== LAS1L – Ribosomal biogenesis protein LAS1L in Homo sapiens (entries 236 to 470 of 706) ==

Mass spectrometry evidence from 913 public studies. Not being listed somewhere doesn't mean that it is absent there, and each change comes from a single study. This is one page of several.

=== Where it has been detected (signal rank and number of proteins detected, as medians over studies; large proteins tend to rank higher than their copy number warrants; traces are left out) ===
CD34+ bone marrow cells: no. 1700 of 4100 (1 study)
UPMD2 cells: no. 1500 of 3200 (1 study)
cancer cell lines: no. 2300 of 6900 (2 studies)
Ramos cells: no. 1800 of 4500 (5 studies, 1300 to 2800)
HMy2.C1R cells: no. 2400 of 7700 (1 study)
Huh7 cells (Homo sapiens with Severe acute respiratory syndrome coronavirus 2): no. 2100 of 5900 (2 studies, 1900 to 2300)
pancreatic duct-like organoids: no. 2000 of 5200 (2 studies, 1700 to 2300)
ovarian tumor: no. 2400 of 7300 (3 studies, 780 to 2900)
AC16 cells: no. 2200 of 6500 (2 studies, 2100 to 2300)
neural stem cells: no. 2500 of 8400 (2 studies, 2400 to 2600)
hematopoietic stem cells: no. 1600 of 3500 (1 study)
22Rv1 cells: no. 2100 of 5600 (6 studies, 1600 to 2600)
OV81.2 cells: no. 2400 of 7200 (1 study)
giant cell tumor of bone cells: no. 2300 of 7000 (1 study)
RPMI-8226 cells: no. 2200 of 6200 (2 studies, 1700 to 2600)
jejunal enteroids: no. 2300 of 6700 (1 study)
OCI-AML3 cells: no. 2000 of 5100 (2 studies, 1900 to 2100)
telencephalic organoids: no. 2200 of 5900 (1 study)
leukemic stem/progenitor cells: no. 2500 of 7800 (1 study)
patient-derived tumoroids: no. 2300 of 6600 (1 study)
ME-1 cells: no. 2100 of 5800 (1 study)
BT-549 cells: no. 2400 of 7000 (3 studies, 1800 to 2700)
osteosarcoma cells: no. 2400 of 7100 (1 study)
Jurkat cells: no. 2300 of 6500 (14 studies, middle half 2000 to 2600)
trophoblast stem cells: no. 2100 of 5200 (2 studies, 1800 to 2300)
CuFi-5 cells: no. 1700 of 3700 (1 study)
MV4-11 cells: no. 2400 of 7000 (4 studies, 2300 to 3500)
cerebral organoids: no. 2200 of 6100 (6 studies, 1300 to 2900)
SK-MEL-28 cells: no. 2400 of 7000 (2 studies, 1900 to 2900)
astrocytes (Homo sapiens with Human immunodeficiency virus 1 with Severe acute respiratory syndrome coronavirus 2): no. 2100 of 5600 (1 study)
HEK293A cells: no. 1900 of 4400 (1 study)
fibroblasts (Homo sapiens with Murine respirovirus): no. 2400 of 7300 (1 study)
HT-1080 cells: no. 2000 of 5000 (5 studies, 1000 to 2500)
A431/CCKBR cells: no. 1700 of 3500 (1 study)
QBI-293 cells: no. 2400 of 7000 (1 study)
dermal microvascular endothelial cells: no. 2400 of 6700 (2 studies, 2200 to 2600)
HCCLM3 cells: no. 2200 of 5800 (1 study)
Caki-1 cells: no. 1700 of 3400 (1 study)
H441 cells: no. 2500 of 7600 (3 studies, 2000 to 2600)
hepatic stellate cells: no. 2300 of 6400 (1 study)
iPSC-derived astrocytes (Homo sapiens with JC polyomavirus): no. 2500 of 7600 (1 study)
BT40 cells: no. 2000 of 4600 (1 study)
ML-2 cells: no. 2200 of 5800 (1 study)
A1847 cells: no. 1900 of 4400 (1 study)
MDA-MB-468 cells: no. 2300 of 6200 (4 studies, 1800 to 3000)
KG-1a cells: no. 2200 of 6000 (1 study)
tumor: no. 2300 of 6200 (1 study)
MUTZ-3 cells: no. 1900 of 4200 (1 study)
iPSC-derived dopaminergic neurons: no. 2700 of 8800 (1 study)
HT-29 cells: no. 2500 of 7100 (6 studies, 1700 to 3200)
kidney tubular epithelial cells: no. 2800 of 9200 (1 study)
brain microvascular endothelial cells: no. 2100 of 4900 (5 studies, 1100 to 2700)
imBMEP-A cells: no. 1800 of 3500 (1 study)
BE(2)-C cells: no. 2200 of 5400 (2 studies, 2000 to 2400)
glioblastoma cells: no. 2200 of 5400 (4 studies, 1600 to 3100)
SUM159PT cells: no. 2200 of 5600 (5 studies, 730 to 2800)
astrocytes (Homo sapiens with Severe acute respiratory syndrome coronavirus 2): no. 2200 of 5600 (1 study)
HCT116 cells: no. 2300 of 5700 (28 studies, middle half 2000 to 2500)
U1 cells (Homo sapiens with Human immunodeficiency virus 1): no. 2400 of 6400 (1 study)
SW48 cells: no. 1700 of 3400 (1 study)
CaOV3 cells: no. 2100 of 5000 (1 study)
chronic lymphocytic leukemia cells: no. 1900 of 3800 (3 studies, 1600 to 2700)
U251 cells: no. 2500 of 6600 (2 studies, 2100 to 2800)
pancreatic neuroendocrine neoplasm: no. 2500 of 7000 (1 study)
HSMM-C3 cells: no. 1900 of 4100 (1 study)
WPMY-1 cells: no. 1700 of 3100 (1 study)
EOL-1 cells: no. 2300 of 5900 (1 study)
naive T cells: no. 2200 of 5400 (1 study)
EGI-1 cells: no. 2300 of 5800 (1 study)
T2 cells: no. 2100 of 4700 (1 study)
Ishikawa cells: no. 2500 of 6800 (1 study)
SUP-T1 cells: no. 1700 of 3100 (1 study)
fibroblasts: no. 2500 of 6800 (5 studies, 1800 to 2700)
OCI-AML2 cells: no. 2400 of 6100 (1 study)
Ewing sarcoma cells: no. 2600 of 7300 (1 study)
iPSC-derived cardioids: no. 2100 of 4600 (1 study)
HD-MB03 cells: no. 2000 of 4300 (2 studies, 1500 to 2500)
LS174T cells: no. 2100 of 4700 (2 studies, 2000 to 2200)
Mono-Mac-6 cells: no. 2400 of 6000 (1 study)
SK-N-BE(2)-C cells: no. 2100 of 4700 (1 study)
MM6 cells: no. 2400 of 5900 (1 study)
podocytes: no. 1600 of 2900 (1 study)
HepG2 cells: no. 2400 of 6000 (20 studies, middle half 1900 to 2700)
AMO-1 cells: no. 2200 of 5300 (1 study)
LP-1 cells: no. 2800 of 8100 (1 study)
A549 cells (Homo sapiens with Severe acute respiratory syndrome coronavirus 2): no. 2000 of 4100 (4 studies, 1700 to 2200)
CD8+ CAR-T cells: no. 2500 of 6400 (1 study)
MOLM-13 cells: no. 2200 of 4800 (4 studies, 1300 to 2400)
skin: no. 2100 of 4700 (3 studies, 1900 to 2400)
glioblastoma stem cells: no. 1700 of 2900 (2 studies, 1500 to 1900)
H1792 cells: no. 1700 of 2900 (1 study)
hTERT RPE-1 cells: no. 2600 of 7100 (3 studies, 1300 to 2700)
prostate cancer organoids: no. 2600 of 7100 (1 study)
soleus muscle: no. 2400 of 5800 (1 study)
HFFF-TERT fibroblasts: no. 2600 of 6900 (2 studies, 2100 to 3100)
OPM-2 cells: no. 2800 of 8100 (1 study)
cardiac microtissue: no. 1800 of 3300 (1 study)
memory T cells: no. 2300 of 5500 (1 study)
iPSC-derived retinal pigment epithelium: no. 2800 of 7600 (1 study)
urothelial cells: no. 2700 of 7500 (1 study)
HPB-ALL cells: no. 1800 of 3200 (1 study)
NB4 cells: no. 2200 of 4900 (2 studies, 2000 to 2400)
SW1990 cells: no. 2700 of 7000 (1 study)
WM239A cells: no. 2700 of 7200 (1 study)
blastocyst: no. 2400 of 5800 (1 study)
NCH82 cells: no. 1600 of 2600 (1 study)
mesangial cells: no. 2600 of 6800 (1 study)
SNU-387 cells: no. 2500 of 6300 (2 studies, 2400 to 2700)
dermal fibroblasts: no. 2400 of 5900 (5 studies, 2200 to 3800)
double-positive cells: no. 2400 of 5800 (1 study)
urothelial cells (Homo sapiens with BK polyomavirus): no. 2800 of 7500 (1 study)
VCaP cells: no. 2500 of 6300 (2 studies, 1800 to 3300)
iPSC-derived podocytes: no. 1900 of 3400 (1 study)
NCI-H292 cells: no. 2500 of 6000 (1 study)
GAMG cells: no. 2700 of 7000 (2 studies, 2500 to 2800)
CD8+ T cells: no. 1700 of 2900 (1 study)
neurons: no. 2400 of 5800 (1 study)
kidney organoids: no. 2000 of 3800 (2 studies, 1700 to 2300)
Panc 10.05 cells: no. 2400 of 5500 (1 study)
T cells: no. 2000 of 4000 (5 studies, 1900 to 3000)
DLD-1 cells: no. 2100 of 4200 (8 studies, middle half 1900 to 2400)
iPSC-derived cortical neurons: no. 2400 of 5500 (2 studies, 2100 to 2600)
MKL-1 cells (Homo sapiens with Merkel cell polyomavirus): no. 2000 of 3900 (1 study)
MNT-1 cells: no. 2500 of 5800 (2 studies, 2400 to 2500)
SK-N-SH cells (Homo sapiens with Severe acute respiratory syndrome coronavirus 2): no. 2200 of 4600 (1 study)
HK-2 cells (Homo sapiens with Severe acute respiratory syndrome coronavirus 2): no. 2100 of 4300 (1 study)
T47D cells: no. 2500 of 5900 (3 studies, 1600 to 3500)
MDA-MB-231 cells: no. 2500 of 5700 (23 studies, middle half 1800 to 2700)
WaGa cells (Homo sapiens with Merkel cell polyomavirus): no. 2100 of 4200 (1 study)
adipose-derived stem cells: no. 1800 of 3100 (1 study)
SET-2 cells: no. 2500 of 5900 (1 study)
kidney endothelial cells: no. 3000 of 8500 (1 study)
MRC-5 cells (Homo sapiens with Simian adenovirus Y25 with Severe acute respiratory syndrome coronavirus 2): no. 2500 of 5900 (1 study)
THP-1 cells: no. 2300 of 5100 (13 studies, middle half 1900 to 2700)
brain endothelial cells: no. 3000 of 8500 (1 study)
HEK293T cells (Homo sapiens with Severe acute respiratory syndrome coronavirus 2): no. 2400 of 5200 (1 study)
MCF7-TR cells: no. 1800 of 3100 (1 study)
Kasumi-1 cells: no. 2300 of 5000 (2 studies, 1800 to 2900)
HFFF-TERT fibroblasts (Homo sapiens with Vaccinia virus): no. 2700 of 6900 (2 studies, 2200 to 3300)
SK-OV-3 cells: no. 2300 of 4800 (3 studies, 2300 to 2400)
endometrium: no. 2100 of 4000 (1 study)
lung endothelial cells: no. 3000 of 8500 (1 study)
CD4+ CAR-T cells: no. 2400 of 5100 (1 study)
skull bone marrow: no. 2200 of 4300 (1 study)
SK-MEL-239 cells: no. 2300 of 4700 (1 study)
NCI-H838 cells: no. 1900 of 3100 (1 study)
retinal pigment epithelium: no. 2800 of 7100 (1 study)
urothelial tumoroids: no. 2100 of 3800 (1 study)
EBC-1 cells: no. 2800 of 7100 (1 study)
HCT-15 cells: no. 2600 of 5900 (2 studies, 1600 to 3500)
HFFF-TERT fibroblasts (Homo sapiens with human cytomegalovirus): no. 2500 of 5800 (1 study)
P12-ICHIKAWA cells: no. 1900 of 3300 (1 study)
HUVEC: no. 2700 of 6500 (5 studies, 1600 to 3100)
aortic endothelial cells: no. 3100 of 8600 (1 study)
HBEC3-KT cells: no. 2300 of 4600 (1 study)
MRC-5 cells: no. 2600 of 5900 (1 study)
cardiac organoids: no. 2500 of 5200 (2 studies, 1700 to 3300)
AC16 cells (Homo sapiens with Severe acute respiratory syndrome coronavirus 2): no. 2200 of 4400 (1 study)
THP-1 cells (Homo sapiens with Semliki Forest virus): no. 2400 of 4900 (1 study)
melanoma: no. 2900 of 7300 (3 studies, 1900 to 4000)
Calu-3 cells: no. 2900 of 7400 (2 studies, 2600 to 3300)
LOUCY cells: no. 2100 of 3600 (1 study)
pelvis: no. 2500 of 5400 (1 study)
ACHN cells: no. 2000 of 3400 (1 study)
RT-112 cells: no. 1800 of 2600 (1 study)
Hs 578T cells: no. 2600 of 5600 (2 studies, 1700 to 3500)
cancer-associated fibroblasts: no. 2900 of 6700 (2 studies, 2700 to 3000)
SK-N-BE(2) cells: no. 2800 of 6600 (2 studies, 1900 to 3800)
RPTEC/TERT1 cells: no. 2200 of 4000 (1 study)
MAST109 cells: no. 3300 of 8700 (1 study)
cardiac endothelial cells: no. 3200 of 8400 (1 study)
PeTa cells: no. 2100 of 3700 (1 study)
blood outgrowth endothelial cells: no. 3200 of 8300 (1 study)
AsPC-1 cells: no. 2600 of 5300 (2 studies, 2500 to 2700)
MOLT-16 cells: no. 2000 of 3400 (1 study)
skull: no. 2300 of 4200 (2 studies, 1700 to 2900)
CD4+CCR6+ T cells: no. 2500 of 5000 (1 study)
NCI-H2030 cells: no. 2600 of 5600 (2 studies, 2100 to 3200)
epithelial cells: no. 1900 of 2900 (1 study)
Caco-2 cells: no. 2700 of 6000 (4 studies, 2000 to 4100)
451Lu cells: no. 2200 of 4000 (1 study)
nasal mucosa: no. 2200 of 4000 (1 study)
HSB-2 cells: no. 2000 of 3300 (1 study)
iPSC-derived myoblasts: no. 2700 of 5700 (1 study)
colon organoids: no. 3100 of 7500 (1 study)
teratoma: no. 2100 of 3400 (1 study)
organotypic epidermis: no. 2900 of 6700 (1 study)
midbrain organoids: no. 2800 of 6300 (1 study)
cholangiocytes: no. 3100 of 7500 (1 study)
Huh7 cells (Homo sapiens with MERS coronavirus): no. 3000 of 6900 (1 study)
metastatic pancreatic ductal adenocarcinoma tumor: no. 3000 of 7000 (1 study)
KARPAS-45 cells: no. 2100 of 3400 (1 study)
colorectal tumor: no. 3200 of 8000 (2 studies, 1900 to 4600)
iPSC-derived microglia: no. 2900 of 6700 (2 studies, 2200 to 3600)
skin fibroblasts: no. 2300 of 4300 (4 studies, 1800 to 2600)
cultured adipocytes: no. 2800 of 6000 (1 study)
Mast97 cells: no. 3400 of 8700 (1 study)
H4 cells: no. 2600 of 5100 (1 study)
KMS-34 cells: no. 2500 of 4700 (1 study)
differentiated neural progenitor cells: no. 2800 of 5900 (1 study)
Caco-2 cells (Homo sapiens with Severe acute respiratory syndrome coronavirus 2): no. 2600 of 5100 (4 studies, 2200 to 3200)
bone marrow mesenchymal stromal cells: no. 2500 of 4800 (2 studies, 2200 to 2800)
CD34+ hematopoietic stem/progenitor cells: no. 3000 of 7000 (1 study)
KCNR cells: no. 3400 of 8700 (1 study)
BT-474 cells: no. 2900 of 6100 (3 studies, 1800 to 3200)
CCRF-CEM cells: no. 2200 of 3600 (1 study)
SK-HEP-1 cells: no. 2200 of 3600 (1 study)
JSQ-3 cells: no. 2100 of 3300 (1 study)
ovarian carcinoma: no. 2500 of 4400 (1 study)
liver endothelial cells: no. 3400 of 8400 (1 study)
CD3+ T cells: no. 2100 of 3100 (1 study)
liver: no. 2900 of 6100 (3 studies, 200 to 3900)
endothelial colony forming cells: no. 3400 of 8300 (1 study)
bone marrow mesenchymal stem cells: no. 3100 of 7100 (1 study)
cervical squamous cell carcinoma cells: no. 3000 of 6300 (1 study)
HPAC cells: no. 3000 of 6100 (1 study)
glioblastoma primary cells: no. 2100 of 3200 (1 study)
granulosa cells: no. 2700 of 5200 (2 studies, 2300 to 3200)
HFF-1 cells: no. 3200 of 7200 (2 studies, 2700 to 3700)
N/TERT keratinocytes: no. 2600 of 4700 (1 study)
SK-N-SH cells: no. 2200 of 3300 (1 study)
HPAF-II cells: no. 2700 of 4900 (1 study)
enteroids: no. 3000 of 6300 (1 study)
synovial fibroblasts: no. 3000 of 6000 (1 study)
LGG275 astrocytoma cells: no. 2800 of 5300 (1 study)
Calu-3 cells (Homo sapiens with Severe acute respiratory syndrome coronavirus 2): no. 3300 of 7400 (3 studies, 2600 to 3400)
lung: no. 3600 of 8800 (3 studies, 3300 to 4400)
colorectal adenoma: no. 2800 of 5200 (2 studies)
LS1034 cells: no. 3400 of 7900 (1 study)
PEER cells: no. 2300 of 3400 (1 study)
Huh7 xenograft tumor (Homo sapiens with Mus musculus): no. 2600 of 4400 (1 study)
ALL-SIL cells: no. 2200 of 3300 (1 study)
RPE1 cells: no. 2800 of 5100 (2 studies, 2700 to 2900)
colorectal cancer organoids: no. 3100 of 6300 (2 studies, 2700 to 3500)
aortic smooth muscle cells: no. 2800 of 5300 (1 study)